# Glycine max GLYMA_16G043500 – Apyrase

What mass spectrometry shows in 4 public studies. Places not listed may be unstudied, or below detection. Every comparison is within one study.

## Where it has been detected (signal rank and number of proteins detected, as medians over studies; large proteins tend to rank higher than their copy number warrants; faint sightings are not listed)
* root — rank 110 of 5500 (1 study)
* leaf (Glycine max with Tetranychus urticae) — rank 230 of 840 (1 study)
* leaf — rank 430 of 1800 (3 studies, 260 to 1200)

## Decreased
* flooding (2 days) vs non-flooded, in wild type — roots including hypocotyl of 4-day-old soybean seedlings, cultivar Enrei — 1.8-fold (n=3)